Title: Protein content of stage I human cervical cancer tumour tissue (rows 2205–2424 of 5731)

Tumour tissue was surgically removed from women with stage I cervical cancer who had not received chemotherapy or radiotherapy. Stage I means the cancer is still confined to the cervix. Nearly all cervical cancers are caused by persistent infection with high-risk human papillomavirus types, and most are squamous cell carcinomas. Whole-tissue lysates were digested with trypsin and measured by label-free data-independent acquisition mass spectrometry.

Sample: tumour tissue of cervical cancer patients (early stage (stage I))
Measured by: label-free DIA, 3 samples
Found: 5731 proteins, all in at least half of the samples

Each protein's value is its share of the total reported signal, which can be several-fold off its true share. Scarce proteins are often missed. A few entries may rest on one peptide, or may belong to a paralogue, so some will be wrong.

2205. PRKACA cAMP-dependent protein kinase catalytic subunit alpha [P17612] — 50 ppm
2206. DFFA DNA fragmentation factor subunit alpha [O00273] — 50 ppm
2207. SRSF11 Serine/arginine-rich splicing factor 11 [Q05519] — 50 ppm
2208. AP3B1 AP-3 complex subunit beta-1 [O00203] — 50 ppm
2209. RANBP3 Ran-binding protein 3 [Q9H6Z4] — 50 ppm
2210. HSD17B12 Very-long-chain 3-oxoacyl-CoA reductase [Q53GQ0] — 50 ppm
2211. RRAS Ras-related protein R-Ras [P10301] — 50 ppm
2212. RAB35 Ras-related protein Rab-35 [Q15286] — 50 ppm
2213. DDX18 ATP-dependent RNA helicase DDX18 [Q9NVP1] — 49 ppm
2214. RAD21 Double-strand-break repair protein rad21 homolog [O60216] — 49 ppm
2215. CFHR1 Complement factor H-related protein 1 [Q03591] — 49 ppm
2216. PIR Pirin [O00625] — 49 ppm
2217. VTA1 Vacuolar protein sorting-associated protein VTA1 homolog [Q9NP79] — 49 ppm
2218. ADA Adenosine deaminase [P00813] — 49 ppm
2219. ATL3 Atlastin-3 [Q6DD88] — 49 ppm
2220. NUP205 Nuclear pore complex protein Nup205 [Q92621] — 49 ppm
2221. CENPC Centromere protein C [Q03188] — 49 ppm
2222. GIMAP4 GTPase IMAP family member 4 [Q9NUV9] — 49 ppm
2223. ACAD9 Complex I assembly factor ACAD9, mitochondrial [Q9H845] — 49 ppm
2224. ENSG00000126067 [ENST00000621781] — 49 ppm
2225. AP3M1 AP-3 complex subunit mu-1 [Q9Y2T2] — 49 ppm
2226. EIF1AX Eukaryotic translation initiation factor 1A, X-chromosomal [P47813] — 49 ppm
2227. DPP3 Dipeptidyl peptidase 3 [Q9NY33] — 49 ppm
2228. MGST1 Microsomal glutathione S-transferase 1 [P10620] — 49 ppm
2229. CYB5R1 NADH-cytochrome b5 reductase 1 [Q9UHQ9] — 49 ppm
2230. PTPRC Receptor-type tyrosine-protein phosphatase C [P08575] — 49 ppm
2231. RPS15 Small ribosomal subunit protein uS19 [P62841] — 49 ppm
2232. POR NADPH--cytochrome P450 reductase [P16435] — 49 ppm
2233. MSH2 DNA mismatch repair protein Msh2 [P43246] — 49 ppm
2234. OXR1 Oxidation resistance protein 1 [Q8N573] — 49 ppm
2235. UPF1 Regulator of nonsense transcripts 1 [Q92900] — 49 ppm
2236. HMGCS1 Hydroxymethylglutaryl-CoA synthase, cytoplasmic [Q01581] — 49 ppm
2237. NDUFS7 NADH dehydrogenase [ubiquinone] iron-sulfur protein 7, mitochondrial [O75251] — 49 ppm
2238. CMAS N-acylneuraminate cytidylyltransferase [Q8NFW8] — 49 ppm
2239. CHMP1B Charged multivesicular body protein 1b [Q7LBR1] — 49 ppm
2240. DPP7 Dipeptidyl peptidase 2 [Q9UHL4] — 49 ppm
2241. HNMT Histamine N-methyltransferase [P50135] — 48 ppm
2242. ATP6V0D1 V-type proton ATPase subunit d 1 [P61421] — 48 ppm
2243. MPST 3-mercaptopyruvate sulfurtransferase [P25325] — 48 ppm
2244. ACYP1 Acylphosphatase-1 [P07311] — 48 ppm
2245. TPPP3 Tubulin polymerization-promoting protein family member 3 [Q9BW30] — 48 ppm
2246. HGS Hepatocyte growth factor-regulated tyrosine kinase substrate [O14964] — 48 ppm
2247. KIF21A Kinesin-like protein KIF21A [Q7Z4S6] — 48 ppm
2248. RBM5 RNA-binding protein 5 [P52756] — 48 ppm
2249. PPP4C Serine/threonine-protein phosphatase 4 catalytic subunit [P60510] — 48 ppm
2250. APOO MICOS complex subunit MIC26 [Q9BUR5] — 48 ppm
2251. ACAA2 3-ketoacyl-CoA thiolase, mitochondrial [P42765] — 48 ppm
2252. ISOC2 Isochorismatase domain-containing protein 2 [Q96AB3] — 48 ppm
2253. ENSG00000130175 [ENST00000592741] — 48 ppm
2254. SUN2 SUN domain-containing protein 2 [Q9UH99] — 48 ppm
2255. OXSR1 Serine/threonine-protein kinase OSR1 [O95747] — 48 ppm
2256. DPM1 Dolichol-phosphate mannosyltransferase subunit 1 [O60762] — 48 ppm
2257. PTK7 Inactive tyrosine-protein kinase 7 [Q13308] — 48 ppm
2258. MLF2 Myeloid leukemia factor 2 [Q15773] — 48 ppm
2259. AGPS Alkyldihydroxyacetonephosphate synthase, peroxisomal [O00116] — 48 ppm
2260. PRRC2C Protein PRRC2C [Q9Y520] — 48 ppm
2261. SRRT Serrate RNA effector molecule homolog [Q9BXP5] — 48 ppm
2262. WDR77 Methylosome protein WDR77 [Q9BQA1] — 48 ppm
2263. PHYHD1 Phytanoyl-CoA dioxygenase domain-containing protein 1 [Q5SRE7] — 48 ppm
2264. SRP54 Signal recognition particle subunit SRP54 [P61011] — 47 ppm
2265. MCFD2 Multiple coagulation factor deficiency protein 2 [Q8NI22] — 47 ppm
2266. SMAP2 Stromal membrane-associated protein 2 [Q8WU79] — 47 ppm
2267. GALK1 Galactokinase [P51570] — 47 ppm
2268. PMM2 Phosphomannomutase 2 [O15305] — 47 ppm
2269. CNIH4 Protein cornichon homolog 4 [Q9P003] — 47 ppm
2270. UBA3 NEDD8-activating enzyme E1 catalytic subunit [Q8TBC4] — 47 ppm
2271. SART3 Spliceosome associated factor 3, U4/U6 recycling protein [Q15020] — 47 ppm
2272. IPO7 Importin-7 [O95373] — 47 ppm
2273. PREP Prolyl endopeptidase [P48147] — 47 ppm
2274. SPINT1 Kunitz-type protease inhibitor 1 [O43278] — 47 ppm
2275. SPR Sepiapterin reductase [P35270] — 47 ppm
2276. DGKA Diacylglycerol kinase alpha [P23743] — 47 ppm
2277. GTF2A1 Transcription initiation factor IIA subunit 1 [P52655] — 47 ppm
2278. FLII Protein flightless-1 homolog [Q13045] — 47 ppm
2279. P3H1 Prolyl 3-hydroxylase 1 [Q32P28] — 47 ppm
2280. SCAMP3 Secretory carrier-associated membrane protein 3 [O14828] — 47 ppm
2281. MORF4L1 Mortality factor 4-like protein 1 [Q9UBU8] — 47 ppm, found in 2 of 3
2282. ENSG00000187109 [ENST00000548044] — 47 ppm
2283. COL4A1 Collagen alpha-1(IV) chain [P02462] — 47 ppm
2284. FABP3 Fatty acid-binding protein, heart [P05413] — 47 ppm
2285. B4GALT1 Beta-1,4-galactosyltransferase 1 [P15291] — 47 ppm
2286. EIF2A Eukaryotic translation initiation factor 2A [Q9BY44] — 47 ppm
2287. UFL1 E3 UFM1-protein ligase 1 [O94874] — 47 ppm
2288. CUL4A Cullin-4A [Q13619] — 47 ppm
2289. SNX5 Sorting nexin-5 [Q9Y5X3] — 47 ppm
2290. TLN2 Talin-2 [Q9Y4G6] — 47 ppm
2291. SORBS3 Vinexin [O60504] — 47 ppm
2292. MELTF Melanotransferrin [P08582] — 47 ppm
2293. LXN Latexin [Q9BS40] — 46 ppm
2294. ACSL1 Long-chain-fatty-acid--CoA ligase 1 [P33121] — 46 ppm
2295. DDX21 Nucleolar RNA helicase 2 [Q9NR30] — 46 ppm
2296. AFM Afamin [P43652] — 46 ppm
2297. HYPK Huntingtin-interacting protein K [Q9NX55] — 46 ppm
2298. HMGCL Hydroxymethylglutaryl-CoA lyase, mitochondrial [P35914] — 46 ppm
2299. CHMP1A Charged multivesicular body protein 1a [Q9HD42] — 46 ppm
2300. RABIF Guanine nucleotide exchange factor MSS4 [P47224] — 46 ppm
2301. AFG3L2 Mitochondrial inner membrane m-AAA protease component AFG3L2 [Q9Y4W6] — 46 ppm
2302. NRAS GTPase NRas [P01111] — 46 ppm
2303. SLC25A22 Mitochondrial glutamate carrier 1 [Q9H936] — 46 ppm
2304. PIGU GPI-anchor transamidase component PIGU [Q9H490] — 46 ppm
2305. ENSG00000138018 [ENST00000447170] — 46 ppm
2306. MRPL54 Large ribosomal subunit protein mL54 [Q6P161] — 46 ppm
2307. HUWE1 E3 ubiquitin-protein ligase HUWE1 [Q7Z6Z7] — 46 ppm
2308. CREB1 Cyclic AMP-responsive element-binding protein 1 [P16220] — 46 ppm
2309. EIF4G2 Eukaryotic translation initiation factor 4 gamma 2 [P78344] — 46 ppm
2310. ALDH16A1 Aldehyde dehydrogenase family 16 member A1 [Q8IZ83] — 46 ppm
2311. SLC25A13 Electrogenic aspartate/glutamate antiporter SLC25A13, mitochondrial [Q9UJS0] — 46 ppm
2312. ADGRE5 Adhesion G protein-coupled receptor E5 [P48960] — 46 ppm
2313. POF1B Protein POF1B [Q8WVV4] — 46 ppm
2314. MFGE8 Lactadherin [Q08431] — 46 ppm
2315. MSL1 Male-specific lethal 1 homolog [Q68DK7] — 46 ppm, found in 2 of 3
2316. TOP2A DNA topoisomerase 2-alpha [P11388] — 46 ppm
2317. SH3KBP1 SH3 domain-containing kinase-binding protein 1 [Q96B97] — 46 ppm
2318. CEP43 Centrosomal protein 43 [O95684] — 46 ppm
2319. FAH Fumarylacetoacetase [P16930] — 46 ppm
2320. GPX8 Probable glutathione peroxidase 8 [Q8TED1] — 46 ppm
2321. MRPS35 Small ribosomal subunit protein mS35 [P82673] — 46 ppm
2322. QPRT Nicotinate-nucleotide pyrophosphorylase [carboxylating] [Q15274] — 46 ppm
2323. NT5C2 Cytosolic purine 5'-nucleotidase [P49902] — 46 ppm
2324. ATP2B4 Plasma membrane calcium-transporting ATPase 4 [P23634] — 46 ppm
2325. SDC4 Syndecan-4 [P31431] — 46 ppm, found in 2 of 3
2326. DNM1L Dynamin-1-like protein [O00429] — 46 ppm
2327. MPV17 Mitochondrial inner membrane protein Mpv17 [P39210] — 46 ppm
2328. ENSG00000103426 [ENST00000572467] — 46 ppm
2329. CNOT2 CCR4-NOT transcription complex subunit 2 [Q9NZN8] — 46 ppm
2330. DLG1 Disks large homolog 1 [Q12959] — 46 ppm
2331. LYN Tyrosine-protein kinase Lyn [P07948] — 46 ppm
2332. CLC Galectin-10 [Q05315] — 46 ppm
2333. LYPLAL1 Lysophospholipase-like protein 1 [Q5VWZ2] — 46 ppm
2334. MYO1B Unconventional myosin-Ib [O43795] — 46 ppm
2335. COL5A1 Collagen alpha-1(V) chain [P20908] — 45 ppm
2336. JAGN1 Protein jagunal homolog 1 [Q8N5M9] — 45 ppm
2337. WDR91 WD repeat-containing protein 91 [A4D1P6] — 45 ppm
2338. DCUN1D1 DCN1-like protein 1 [Q96GG9] — 45 ppm
2339. DCPS m7GpppX diphosphatase [Q96C86] — 45 ppm
2340. HDAC2 Histone deacetylase 2 [Q92769] — 45 ppm
2341. IGLV7-46/IGLV7-43 Immunoglobulin lambda variable 7-46 [A0A075B6I9] — 45 ppm
2342. WDR82 WD repeat-containing protein 82 [Q6UXN9] — 45 ppm
2343. RAI14 Ankycorbin [Q9P0K7] — 45 ppm
2344. HTATSF1 17S U2 SnRNP complex component HTATSF1 [O43719] — 45 ppm
2345. TCERG1 Transcription elongation regulator 1 [O14776] — 45 ppm
2346. TBCEL Tubulin-specific chaperone cofactor E-like protein [Q5QJ74] — 45 ppm, found in 2 of 3
2347. PYGO2 Pygopus homolog 2 [Q9BRQ0] — 45 ppm
2348. IFIT3 Interferon-induced protein with tetratricopeptide repeats 3 [O14879] — 45 ppm
2349. CD109 CD109 antigen [Q6YHK3] — 45 ppm
2350. PRKAG1 5'-AMP-activated protein kinase subunit gamma-1 [P54619] — 45 ppm
2351. DNAJC3 DnaJ homolog subfamily C member 3 [Q13217] — 45 ppm
2352. CD14 Monocyte differentiation antigen CD14 [P08571] — 45 ppm
2353. ENSG00000124357 [ENST00000443872] — 45 ppm
2354. GMPPA Mannose-1-phosphate guanylyltransferase regulatory subunit alpha [Q96IJ6] — 45 ppm
2355. HAGH Hydroxyacylglutathione hydrolase, mitochondrial [Q16775] — 45 ppm
2356. RFC4 Replication factor C subunit 4 [P35249] — 45 ppm
2357. RFC2 Replication factor C subunit 2 [P35250] — 45 ppm
2358. GNG5 Guanine nucleotide-binding protein G(I)/G(S)/G(O) subunit gamma-5 [P63218] — 45 ppm
2359. STXBP2 Syntaxin-binding protein 2 [Q15833] — 45 ppm
2360. RBM4 RNA-binding protein 4 [Q9BWF3] — 45 ppm
2361. ENSG00000179344 [ENST00000374943] — 45 ppm, found in 2 of 3
2362. PRKCA Protein kinase C alpha type [P17252] — 45 ppm, found in 2 of 3
2363. SVIL Supervillin [O95425] — 45 ppm
2364. PPIC Peptidyl-prolyl cis-trans isomerase C [P45877] — 45 ppm
2365. ITGB2 Integrin beta-2 [P05107] — 44 ppm
2366. LAMC2 Laminin subunit gamma-2 [Q13753] — 44 ppm
2367. ENSG00000284057 [ENST00000638767] — 44 ppm
2368. RFC5 Replication factor C subunit 5 [P40937] — 44 ppm
2369. RIDA 2-iminobutanoate/2-iminopropanoate deaminase [P52758] — 44 ppm
2370. ENOPH1 Enolase-phosphatase E1 [Q9UHY7] — 44 ppm
2371. VWA5A von Willebrand factor A domain-containing protein 5A [O00534] — 44 ppm
2372. OCIAD2 OCIA domain-containing protein 2 [Q56VL3] — 44 ppm
2373. C8G Complement component C8 gamma chain [P07360] — 44 ppm
2374. SRP68 Signal recognition particle subunit SRP68 [Q9UHB9] — 44 ppm
2375. ZFR Zinc finger RNA-binding protein [Q96KR1] — 44 ppm
2376. GNS N-acetylglucosamine-6-sulfatase [P15586] — 44 ppm
2377. YAP1 Transcriptional coactivator YAP1 [P46937] — 44 ppm
2378. LMCD1 LIM and cysteine-rich domains protein 1 [Q9NZU5] — 44 ppm
2379. CFAP20 Cilia- and flagella-associated protein 20 [Q9Y6A4] — 44 ppm
2380. PGLYRP2 N-acetylmuramoyl-L-alanine amidase [Q96PD5] — 44 ppm
2381. STXBP3 Syntaxin-binding protein 3 [O00186] — 44 ppm
2382. ANKFY1 Rabankyrin-5 [Q9P2R3] — 44 ppm
2383. ROCK1 Rho-associated protein kinase 1 [Q13464] — 44 ppm
2384. MRPL49 Large ribosomal subunit protein mL49 [Q13405] — 44 ppm
2385. UCHL5 Ubiquitin carboxyl-terminal hydrolase isozyme L5 [Q9Y5K5] — 44 ppm
2386. IGLV3-25 Immunoglobulin lambda variable 3-25 [P01717] — 44 ppm
2387. ZNF326 DBIRD complex subunit ZNF326 [Q5BKZ1] — 44 ppm
2388. TXLNA Alpha-taxilin [P40222] — 44 ppm
2389. CD151 CD151 antigen [P48509] — 44 ppm
2390. SEC11C Signal peptidase complex catalytic subunit SEC11C [Q9BY50] — 44 ppm
2391. UBA5 Ubiquitin-like modifier-activating enzyme 5 [Q9GZZ9] — 44 ppm
2392. PDLIM4 PDZ and LIM domain protein 4 [P50479] — 44 ppm
2393. XRN2 5'-3' exoribonuclease 2 [Q9H0D6] — 44 ppm
2394. GNPNAT1 Glucosamine 6-phosphate N-acetyltransferase [Q96EK6] — 44 ppm
2395. LCLAT1 Lysocardiolipin acyltransferase 1 [Q6UWP7] — 44 ppm, found in 2 of 3
2396. SRSF5 Serine/arginine-rich splicing factor 5 [Q13243] — 44 ppm
2397. TMEM14C Transmembrane protein 14C [Q9P0S9] — 44 ppm
2398. SPON1 Spondin-1 [Q9HCB6] — 43 ppm, found in 2 of 3
2399. TOP2B DNA topoisomerase 2-beta [Q02880] — 43 ppm
2400. WDR37 WD repeat-containing protein 37 [Q9Y2I8] — 43 ppm
2401. EPS15L1 Epidermal growth factor receptor substrate 15-like 1 [Q9UBC2] — 43 ppm
2402. ALG13 UDP-N-acetylglucosamine transferase subunit ALG13 [Q9NP73] — 43 ppm
2403. WDR5 WD repeat-containing protein 5 [P61964] — 43 ppm
2404. MAOB Amine oxidase [flavin-containing] B [P27338] — 43 ppm
2405. GIPC1 PDZ domain-containing protein GIPC1 [O14908] — 43 ppm
2406. WBP2 WW domain-binding protein 2 [Q969T9] — 43 ppm
2407. GALE UDP-glucose 4-epimerase [Q14376] — 43 ppm
2408. PLOD2 Procollagen-lysine,2-oxoglutarate 5-dioxygenase 2 [O00469] — 43 ppm
2409. TIMM9 Mitochondrial import inner membrane translocase subunit Tim9 [Q9Y5J7] — 43 ppm
2410. MYH14 Myosin-14 [Q7Z406] — 43 ppm
2411. TEX51 Testis-expressed protein 51 [A0A1B0GUA7] — 43 ppm, found in 2 of 3
2412. IGHV5-10-1 Immunoglobulin heavy variable 5-10-1 [A0A0J9YXX1] — 43 ppm
2413. UBE2E3 Ubiquitin-conjugating enzyme E2 E3 [Q969T4] — 43 ppm
2414. CEACAM8 Cell adhesion molecule CEACAM8 [P31997] — 43 ppm
2415. AFAP1L2 Actin filament-associated protein 1-like 2 [Q8N4X5] — 43 ppm
2416. MSH6 DNA mismatch repair protein Msh6 [P52701] — 43 ppm
2417. PIP4K2A Phosphatidylinositol 5-phosphate 4-kinase type-2 alpha [P48426] — 43 ppm
2418. NUBP2 Cytosolic Fe-S cluster assembly factor NUBP2 [Q9Y5Y2] — 43 ppm
2419. MRPL43 Large ribosomal subunit protein mL43 [Q8N983] — 43 ppm, found in 2 of 3
2420. BAIAP2 BAR/IMD domain-containing adapter protein 2 [Q9UQB8] — 43 ppm
2421. SNAP29 Synaptosomal-associated protein 29 [O95721] — 43 ppm
2422. GFM1 Elongation factor G, mitochondrial [Q96RP9] — 43 ppm
2423. SH3BP1 SH3 domain-binding protein 1 [Q9Y3L3] — 43 ppm
2424. UROD Uroporphyrinogen decarboxylase [P06132] — 43 ppm